## Proteins in cell-free culture supernatant of Bacillus subtilis strain EB2004S grown at pH 5, 7 and 8 [1-251 of 1256]

Bacillus subtilis EB2004S is one strain of a commercial microbial consortium used as a plant growth biostimulant, and its cell-free supernatant promotes seed germination and seedling growth. Cultures were grown in media adjusted to pH 5, 7 (optimal) or 8 and harvested in late exponential phase at 48 h. Proteins in the cell-free supernatant were identified by label-free LC-MS/MS. This page combines all three pH conditions.

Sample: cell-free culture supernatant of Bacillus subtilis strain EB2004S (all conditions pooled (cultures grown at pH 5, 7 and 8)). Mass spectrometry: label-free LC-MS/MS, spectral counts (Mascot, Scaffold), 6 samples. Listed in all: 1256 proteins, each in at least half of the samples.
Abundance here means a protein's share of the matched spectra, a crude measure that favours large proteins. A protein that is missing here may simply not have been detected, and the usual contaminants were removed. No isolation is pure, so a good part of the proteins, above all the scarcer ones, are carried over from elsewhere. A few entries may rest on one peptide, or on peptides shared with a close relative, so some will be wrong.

| id | name | share (%) | found in |
| --- | --- | --- | --- |
| WP_003235209.1 | phosphopyruvate hydratase | 3.3 | 6/6 |
| WP_019257652.1 | (R,R)-butanediol dehydrogenase | 3.1 | 6/6 |
| gapA | Glyceraldehyde-3-phosphate dehydrogenase 1 | 2 | 6/6 |
| fbaA | Probable fructose-bisphosphate aldolase | 2 | 6/6 |
| QRQ52177.1 | phosphate acetyltransferase | 1.8 | 6/6 |
| cspB | Cold shock protein CspB | 1.5 | 6/6 |
| QKS02951.1 | elongation factor G | 1.5 | 6/6 |
| WP_003238201.1 | transketolase | 1.4 | 6/6 |
| tpiA | Triosephosphate isomerase | 1.4 | 6/6 |
| groEL | Chaperonin GroEL | 1.2 | 6/6 |
| WP_003235780.1 | serine hydroxymethyltransferase | 1.1 | 6/6 |
| mdh | Malate dehydrogenase | 1.1 | 6/6 |
| tuf | Elongation factor Tu | 1.1 | 6/6 |
| WP_152425608.1 | phosphoglycerate kinase | 1.1 | 4/6 |
| WP_003241931.1 | gamma-glutamyltransferase | 0.98 | 6/6 |
| QRQ50702.1 | 30S ribosomal protein S1 | 0.98 | 6/6 |
| WP_087992193.1 | dihydrolipoyl dehydrogenase | 0.93 | 6/6 |
| WP_003237610.1 | trigger factor | 0.79 | 6/6 |
| WP_003236806.1 | NADP-dependent phosphogluconate dehydrogenase | 0.73 | 6/6 |
| WP_119913869.1 | hypothetical protein | 0.72 | 6/6 |
| WP_060399056.1 | molecular chaperone DnaK | 0.61 | 6/6 |
| WP_060399644.1 | acetolactate synthase AlsS | 0.6 | 6/6 |
| WP_032731927.1 | pyruvate kinase | 0.57 | 6/6 |
| WP_060399399.1 | alanine dehydrogenase | 0.55 | 6/6 |
| QMS55220.1 | superoxide dismutase, partial | 0.55 | 6/6 |
| WP_060398546.1 | pyruvate dehydrogenase complex dihydrolipoyllysine-residue acetyltransferase | 0.54 | 6/6 |
| QKS05784.1 | glucose-6-phosphate isomerase | 0.53 | 6/6 |
| yjlD | NADH dehydrogenase-like protein YjlD | 0.53 | 6/6 |
| WP_003153604.1 | cold-shock protein CspD | 0.53 | 6/6 |
| WP_060397876.1 | L-lactate dehydrogenase | 0.53 | 4/6 |
| WP_060397748.1 | IMP dehydrogenase | 0.51 | 6/6 |
| pdhA | Pyruvate dehydrogenase E1 component subunit alpha | 0.5 | 6/6 |
| WP_019257661.1 | glutamine-hydrolyzing GMP synthase | 0.46 | 6/6 |
| WP_024122892.1 | 2,3-bisphosphoglycerate-independent phosphoglycerate mutase | 0.45 | 6/6 |
| WP_004397693.1 | bifunctional phosphoribosylaminoimidazolecarboxamide formyltransferase/IMP cyclohydrolase | 0.44 | 6/6 |
| QOR93099.1 | type I glutamate--ammonia ligase | 0.44 | 6/6 |
| WP_003236816.1 | M20/M25/M40 family metallo-hydrolase | 0.43 | 6/6 |
| WP_060398644.1 | polyribonucleotide nucleotidyltransferase | 0.42 | 6/6 |
| WP_003236530.1 | adenylosuccinate synthase | 0.4 | 6/6 |
| WP_032732364.1 | DNA-directed RNA polymerase subunit beta | 0.39 | 6/6 |
| WP_003238959.1 | phosphoenolpyruvate--protein phosphotransferase | 0.39 | 6/6 |
| tsf | Elongation factor Ts | 0.38 | 6/6 |
| WP_060399566.1 | peptidoglycan DL-endopeptidase CwlO | 0.37 | 6/6 |
| WP_060399733.1 | arginine--tRNA ligase | 0.36 | 6/6 |
| WP_060398599.1 | sulfate adenylyltransferase | 0.36 | 6/6 |
| yugI | General stress protein 13 | 0.36 | 6/6 |
| QKS03102.1 | TerD family protein | 0.36 | 5/6 |
| QKS06958.1 | cytochrome aa3 quinol oxidase subunit II | 0.36 | 6/6 |
| QRQ53929.1 | pyruvate dehydrogenase complex E1 component subunit beta | 0.35 | 6/6 |
| WP_003236447.1 | peroxiredoxin | 0.35 | 6/6 |
| WP_178938636.1 | DNA-directed RNA polymerase subunit beta' | 0.34 | 6/6 |
| WP_060400003.1 | lipoteichoic acid synthase LtaS1 | 0.34 | 6/6 |
| WP_003239876.1 | lipoteichoic acid synthase | 0.34 | 6/6 |
| WP_181220034.1 | thiol peroxidase | 0.33 | 4/6 |
| WP_003241643.1 | 2-oxoglutarate dehydrogenase E1 component | 0.32 | 6/6 |
| WP_060398299.1 | ferrochelatase | 0.31 | 6/6 |
| WP_060399729.1 | nitrate reductase subunit alpha | 0.31 | 6/6 |
| WP_060398034.1 | glycosyltransferase | 0.31 | 6/6 |
| trxA | Thioredoxin | 0.3 | 6/6 |
| WP_060399756.1 | L-glutamate gamma-semialdehyde dehydrogenase | 0.3 | 5/6 |
| WP_060397939.1 | penicillin-binding protein 3 | 0.3 | 6/6 |
| WP_060399263.1 | NADP-dependent malic enzyme | 0.3 | 6/6 |
| fumC | Fumarate hydratase class II | 0.29 | 6/6 |
| QOR91830.1 | Fe-S cluster assembly protein SufD | 0.29 | 6/6 |
| WP_003238470.1 | aspartate-semialdehyde dehydrogenase | 0.29 | 6/6 |
| WP_003239582.1 | phosphoglucomutase | 0.28 | 6/6 |
| WP_060398974.1 | glucose-6-phosphate dehydrogenase | 0.28 | 6/6 |
| WP_060399409.1 | leucyl aminopeptidase | 0.28 | 6/6 |
| WP_060399442.1 | acyl-CoA dehydrogenase FadE | 0.28 | 6/6 |
| WP_080429103.1 | class A beta-lactamase | 0.28 | 6/6 |
| QKS04249.1 | ribonuclease J | 0.28 | 6/6 |
| WP_003236188.1 | peptidase T | 0.27 | 6/6 |
| WP_003237999.1 | leucine--tRNA ligase | 0.26 | 6/6 |
| WP_148982138.1 | M42 family metallopeptidase | 0.26 | 6/6 |
| WP_060400060.1 | enoyl-CoA hydratase/isomerase family protein | 0.26 | 6/6 |
| WP_004397719.1 | adenylosuccinate lyase | 0.25 | 6/6 |
| WP_060398589.1 | isoleucine--tRNA ligase | 0.25 | 6/6 |
| WP_003239291.1 |  | 0.25 | 6/6 |
| WP_060397763.1 | methionine--tRNA ligase | 0.25 | 6/6 |
| WP_060399207.1 | valine--tRNA ligase | 0.25 | 6/6 |
| WP_019258526.1 | aconitate hydratase AcnA | 0.25 | 6/6 |
| yceD | General stress protein 16U | 0.24 | 5/6 |
| WP_181218075.1 | cysteine synthase A | 0.24 | 6/6 |
| 1HQS | Chain B, ISOCITRATE DEHYDROGENASE | 0.23 | 6/6 |
| WP_060398455.1 | serine protease HtrA | 0.23 | 6/6 |
| QRQ52669.1 | glutamine--fructose-6-phosphate transaminase (isomerizing) | 0.23 | 6/6 |
| WP_004398008.1 |  | 0.23 | 5/6 |
| WP_060399515.1 | lactate utilization iron-sulfur protein LutB | 0.22 | 6/6 |
| WP_060397842.1 | erythromycin esterase family protein | 0.22 | 6/6 |
| QRQ52630.1 | adenylate kinase | 0.22 | 6/6 |
| rplU | Large ribosomal subunit protein bL21 | 0.22 | 6/6 |
| gcvH | Glycine cleavage system H protein | 0.22 | 6/6 |
| WP_060399643.1 | acetolactate decarboxylase | 0.22 | 6/6 |
| WP_060398952.1 | purine nucleoside phosphorylase I, inosine and guanosine-specific | 0.21 | 6/6 |
| WP_060399131.1 | alanine--tRNA ligase | 0.21 | 6/6 |
| COO34272.1 | 30S ribosomal protein S6 | 0.2 | 6/6 |
| atpD | ATP synthase subunit beta | 0.2 | 6/6 |
| greA | Transcription elongation factor GreA | 0.2 | 6/6 |
| WP_003240685.1 | glyoxal/methylglyoxal reductase | 0.2 | 6/6 |
| WP_060398290.1 | 3-phosphoserine/phosphohydroxythreonine transaminase | 0.2 | 6/6 |
| WP_003242185.1 | iron-containing alcohol dehydrogenase | 0.2 | 6/6 |
| WP_060399104.1 | chitosanase | 0.19 | 6/6 |
| QKS04188.1 | phosphocarrier protein HPr | 0.19 | 6/6 |
| WP_060398370.1 | beta-ketoacyl-ACP synthase II | 0.19 | 6/6 |
| WP_003238754.1 | pyruvate carboxylase | 0.19 | 6/6 |
| menB | 1,4-dihydroxy-2-naphthoyl-CoA synthase | 0.19 | 6/6 |
| WP_060398891.1 | aspartate transaminase AspB | 0.19 | 6/6 |
| WP_060398953.1 | phosphopentomutase | 0.19 | 6/6 |
| WP_060398821.1 | FMN-dependent NADH-azoreductase AzoJ | 0.19 | 6/6 |
| WP_060399483.1 | assimilatory sulfite reductase (NADPH) flavoprotein subunit | 0.18 | 6/6 |
| WP_060397924.1 | siderophore ABC transporter substrate-binding protein | 0.18 | 6/6 |
| QKS05899.1 | Fe-S cluster assembly protein SufB | 0.18 | 6/6 |
| WP_003238465.1 | ribonuclease J | 0.18 | 6/6 |
| WP_060398136.1 | benzaldehyde dehydrogenase | 0.18 | 6/6 |
| ppiB | Peptidyl-prolyl cis-trans isomerase B | 0.18 | 6/6 |
| WP_060399582.1 | flagellin Hag | 0.18 | 6/6 |
| WP_003239074.1 | 6-phosphogluconolactonase | 0.18 | 6/6 |
| QKS06402.1 | heme-dependent peroxidase | 0.18 | 6/6 |
| WP_003242367.1 | D-alanyl-D-alanine carboxypeptidase | 0.18 | 6/6 |
| QNA79280.1 |  | 0.17 | 6/6 |
| WP_060399933.1 | ornithine aminotransferase | 0.17 | 6/6 |
| WP_060399229.1 | electron transfer flavoprotein subunit alpha | 0.17 | 6/6 |
| WP_104010208.1 | glycerol-3-phosphate dehydrogenase | 0.17 | 6/6 |
| WP_060399126.1 | bifunctional cystathionine gamma-lyase/homocysteine desulfhydrase | 0.17 | 6/6 |
| WP_019258718.1 | carboxypeptidase | 0.17 | 6/6 |
| WP_060399236.1 | phenylalanine--tRNA ligase subunit beta | 0.17 | 6/6 |
| WP_003240095.1 | Asp-tRNA(Asn)/Glu-tRNA(Gln) amidotransferase subunit GatA | 0.17 | 6/6 |
| WP_060399482.1 | assimilatory sulfite reductase (NADPH) hemoprotein subunit | 0.17 | 6/6 |
| WP_119914626.1 | DUF4352 domain-containing protein | 0.17 | 6/6 |
| WP_060397883.1 | cephalosporin C deacetylase | 0.17 | 6/6 |
| WP_060398187.1 |  | 0.16 | 6/6 |
| WP_019259473.1 | FMN-dependent NADH-azoreductase AzoRB | 0.16 | 6/6 |
| QOR92167.1 | 6-phosphofructokinase | 0.16 | 6/6 |
| WP_060397786.1 | lysine--tRNA ligase | 0.16 | 6/6 |
| WP_060399138.1 | SH3 domain-containing protein | 0.16 | 6/6 |
| WP_003240104.1 | phosphotransferase enzyme family protein | 0.16 | 4/6 |
| QOJ80955.1 |  | 0.16 | 6/6 |
| WP_003241644.1 | 2-oxoglutarate dehydrogenase complex dihydrolipoyllysine-residue succinyltransferase | 0.16 | 6/6 |
| WP_060399297.1 | dipeptidase PepV | 0.16 | 6/6 |
| WP_060398179.1 | acetoin:2,6-dichlorophenolindophenol oxidoreductase subunit beta | 0.16 | 6/6 |
| QPG31169.1 | purine-nucleoside phosphorylase | 0.16 | 6/6 |
| QKS03436.1 | Asp-tRNA(Asn)/Glu-tRNA(Gln) amidotransferase subunit GatB | 0.16 | 5/6 |
| WP_003241667.1 | LysM peptidoglycan-binding and 3D domain-containing protein | 0.16 | 6/6 |
| WP_003236558.1 | manganese-dependent inorganic pyrophosphatase | 0.16 | 6/6 |
| WP_060399709.1 | F0F1 ATP synthase subunit alpha | 0.16 | 6/6 |
| WP_060398067.1 | phosphoribosylformylglycinamidine synthase subunit PurL | 0.16 | 6/6 |
| WP_060398287.1 | peptidylprolyl isomerase PrsA | 0.16 | 6/6 |
| WP_003242236.1 | scyllo-inositol 2-dehydrogenase | 0.16 | 6/6 |
| WP_003237649.1 | succinate dehydrogenase flavoprotein subunit | 0.16 | 6/6 |
| WP_003239729.1 | iron-siderophore ABC transporter substrate-binding protein | 0.15 | 6/6 |
| QKS02952.1 | elongation factor Tu | 0.15 | 6/6 |
| WP_060399601.1 | LCP family protein | 0.15 | 6/6 |
| WP_060398162.1 | alpha,alpha-phosphotrehalase | 0.15 | 6/6 |
| WP_166638382.1 |  | 0.15 | 6/6 |
| WP_087992034.1 | pyridoxal 5'-phosphate synthase lyase subunit PdxS | 0.15 | 6/6 |
| QKS05722.1 | S-ribosylhomocysteine lyase | 0.15 | 6/6 |
| WP_060399672.1 | right-handed parallel beta-helix repeat-containing protein | 0.15 | 6/6 |
| WP_060399848.1 | aryl-phospho-beta-d-glucosidase | 0.15 | 6/6 |
| WP_060398508.1 | di/tri-peptidase | 0.15 | 6/6 |
| QKS06350.1 | fructose-bisphosphate aldolase | 0.15 | 6/6 |
| WP_060398594.1 | carbamoyl-phosphate synthase (glutamine-hydrolyzing) large subunit | 0.15 | 6/6 |
| WP_003238960.1 | PTS glucose transporter subunit IIABC | 0.15 | 6/6 |
| rpoA | DNA-directed RNA polymerase subunit alpha | 0.15 | 6/6 |
| rplL | Large ribosomal subunit protein bL12 | 0.14 | 6/6 |
| WP_187956847.1 | NAD-specific glutamate dehydrogenase | 0.14 | 6/6 |
| sufC | Vegetative protein 296 | 0.14 | 6/6 |
| bipA | Large ribosomal subunit assembly factor BipA | 0.14 | 5/6 |
| WP_060399443.1 | acetyl-CoA C-acetyltransferase | 0.14 | 6/6 |
| WP_060398592.1 | dihydroorotase | 0.14 | 6/6 |
| QNK36703.1 | pyrimidine-nucleoside phosphorylase | 0.14 | 6/6 |
| WP_060399035.1 | penicillin-binding protein 2A | 0.14 | 6/6 |
| WP_060398621.1 | ADP-forming succinate--CoA ligase subunit beta | 0.14 | 6/6 |
| WP_060399114.1 | cysteine protease YraA | 0.14 | 6/6 |
| WP_084994578.1 | succinate-semialdehyde dehydrogenase | 0.14 | 6/6 |
| WP_060397963.1 | UDP-N-acetylmuramoyl-tripeptide--D-alanyl-D-alanine ligase | 0.14 | 6/6 |
| QRQ52125.1 | fructose-6-phosphate aldolase | 0.14 | 6/6 |
| WP_060399115.1 | GH32 C-terminal domain-containing protein | 0.14 | 6/6 |
| glmM | Phosphoglucosamine mutase | 0.14 | 4/6 |
| WP_060397875.1 | alpha-amylase | 0.14 | 6/6 |
| QKS06656.1 | arginase | 0.14 | 6/6 |
| WP_087991644.1 | 4-hydroxy-tetrahydrodipicolinate synthase | 0.13 | 6/6 |
| WP_060398069.1 | phosphoribosylformylglycinamidine cyclo-ligase | 0.13 | 6/6 |
| WP_060398995.1 | NADH-dependent flavin oxidoreductase | 0.13 | 6/6 |
| ndk | Nucleoside diphosphate kinase | 0.13 | 6/6 |
| WP_024123079.1 | acetolactate synthase AlsS | 0.13 | 6/6 |
| WP_060399890.1 | aldo/keto reductase | 0.13 | 6/6 |
| WP_060397833.1 | glycerophosphodiester phosphodiesterase | 0.13 | 6/6 |
| WP_060398577.1 | UDP-N-acetylmuramoyl-L-alanyl-D-glutamate--2,6-diaminopimelate ligase | 0.13 | 6/6 |
| WP_019257453.1 |  | 0.13 | 6/6 |
| WP_060399514.1 | lactate utilization protein LutC | 0.13 | 6/6 |
| WP_060397968.1 | RNA-binding transcriptional accessory protein | 0.13 | 6/6 |
| WP_014470450.1 | dihydrolipoyl dehydrogenase | 0.13 | 6/6 |
| hit | Protein hit | 0.12 | 6/6 |
| WP_014114376.1 | aminopeptidase PapA | 0.12 | 6/6 |
| WP_003237060.1 | glycine--tRNA ligase subunit beta | 0.12 | 6/6 |
| WP_148981768.1 | insulinase family protein | 0.12 | 6/6 |
| WP_148961503.1 | asparagine--tRNA ligase | 0.12 | 6/6 |
| WP_003240785.1 | serine protease Do-like protein HtrB | 0.12 | 6/6 |
| rplK | Large ribosomal subunit protein uL11 | 0.12 | 6/6 |
| 1AO0 | Chain D, GLUTAMINE PHOSPHORIBOSYLPYROPHOSPHATE AMIDOTRANSFERASE | 0.12 | 6/6 |
| CON47230.1 | acetate kinase | 0.12 | 6/6 |
| WP_004397691.1 | phosphoribosylamine--glycine ligase | 0.12 | 6/6 |
| WP_003240327.1 | D-alanine--D-alanine ligase | 0.12 | 6/6 |
| WP_060398304.1 | M42 family metallopeptidase | 0.12 | 6/6 |
| WP_060397884.1 | L-glutamate gamma-semialdehyde dehydrogenase | 0.12 | 4/6 |
| WP_003238553.1 | HslU--HslV peptidase ATPase subunit | 0.12 | 6/6 |
| WP_003236844.1 | 3-methyl-2-oxobutanoate dehydrogenase subunit beta | 0.12 | 6/6 |
| WP_087990610.1 | NAD-dependent malic enzyme | 0.12 | 6/6 |
| WP_060399868.1 | deoxyribose-phosphate aldolase | 0.12 | 6/6 |
| WP_060398539.1 | aminopeptidase | 0.12 | 6/6 |
| WP_003239116.1 | phage tail sheath subtilisin-like domain-containing protein | 0.11 | 6/6 |
| 2VXY |  | 0.11 | 4/6 |
| WP_003237493.1 | aspartate--tRNA ligase | 0.11 | 6/6 |
| WP_003241478.1 | iron ABC transporter substrate-binding protein FeuA | 0.11 | 6/6 |
| WP_003236852.1 | branched-chain amino acid dehydrogenase | 0.11 | 6/6 |
| WP_019259981.1 | alkyl hydroperoxide reductase subunit F | 0.11 | 6/6 |
| WP_010333136.1 | cold shock protein CspC | 0.11 | 6/6 |
| WP_148982071.1 | YrrS family protein | 0.11 | 6/6 |
| WP_060399181.1 | collagen-like protein | 0.11 | 6/6 |
| QKS02942.1 | 50S ribosomal protein L1 | 0.11 | 6/6 |
| ytkL | UPF0173 metal-dependent hydrolase YtkL | 0.11 | 6/6 |
| WP_060398178.1 | acetoin:2,6-dichlorophenolindophenol oxidoreductase subunit alpha | 0.11 | 6/6 |
| WP_003235153.1 | disulfide bond formation protein BdbD | 0.11 | 6/6 |
| WP_003237595.1 | porphobilinogen synthase | 0.11 | 6/6 |
| WP_060398982.1 | branched-chain alpha-keto dehydrogenase complex dihydrolipoyllysine-residue (2-methylpropanoyl)transferase | 0.11 | 6/6 |
| WP_087991678.1 | glutamate--tRNA ligase | 0.11 | 6/6 |
| WP_003237919.1 | M42 family metallopeptidase | 0.11 | 6/6 |
| WP_060398839.1 | nitroreductase family protein | 0.11 | 6/6 |
| WP_003235914.1 | spermidine synthase | 0.1 | 6/6 |
| QPG31506.1 | succinate--CoA ligase subunit alpha | 0.1 | 6/6 |
| ispG | 4-hydroxy-3-methylbut-2-en-1-yl diphosphate synthase (flavodoxin) | 0.1 | 6/6 |
| WP_080429126.1 | gamma-DL-glutamyl hydrolase | 0.1 | 6/6 |
| WP_003240302.1 |  | 0.1 | 6/6 |
| WP_060398639.1 | translation initiation factor IF-2 | 0.1 | 6/6 |
| rplB | Large ribosomal subunit protein uL2 | 0.1 | 4/6 |
| WP_060398512.1 | NAD(P)-dependent oxidoreductase | 0.1 | 6/6 |
| WP_060398844.1 | LD-carboxypeptidase LdcB | 0.1 | 6/6 |
| WP_060399742.1 | agmatinase | 0.099 | 6/6 |
| pheS | Phenylalanine--tRNA ligase alpha subunit | 0.098 | 6/6 |
| WP_003236798.1 |  | 0.097 | 6/6 |
| WP_060398823.1 | aldehyde dehydrogenase DhaS | 0.097 | 6/6 |
| WP_003240970.1 | GMP reductase | 0.097 | 6/6 |
| WP_060399874.1 | LLM class flavin-dependent oxidoreductase | 0.096 | 6/6 |
| QOJ82154.1 | TerD family protein | 0.096 | 6/6 |
| WP_060399663.1 | class D beta-lactamase | 0.096 | 6/6 |
| WP_060399565.1 | thioredoxin-disulfide reductase | 0.095 | 6/6 |
| WP_019257227.1 | DNA topoisomerase (ATP-hydrolyzing) subunit A | 0.095 | 6/6 |
| WP_029316747.1 | 30S ribosomal protein S5 | 0.093 | 6/6 |
| ykpA | Uncharacterized ABC transporter ATP-binding protein YkpA | 0.093 | 6/6 |
| WP_148982757.1 | iron-containing alcohol dehydrogenase | 0.093 | 6/6 |
| QRQ51914.1 | HPr kinase/phosphorylase | 0.092 | 4/6 |

Classic cytoplasmic enzymes dominate, especially of glycolysis (enolase, glyceraldehyde-3-phosphate dehydrogenase, aldolase, triosephosphate isomerase, phosphoglycerate kinase), along with the chaperones GroEL and DnaK and the elongation factors. They probably reach the medium through cell lysis or non-classical export, so this list is not confined to proteins with secretion signals. (R,R)-butanediol dehydrogenase and acetolactate synthase AlsS also rank high, which points to active overflow metabolism toward acetoin and 2,3-butanediol; secreted enzymes such as gamma-glutamyltransferase and the cell-wall hydrolase CwlO were also detected. Values are each protein's share of all spectra, pooled across the three pH conditions, not absolute amounts.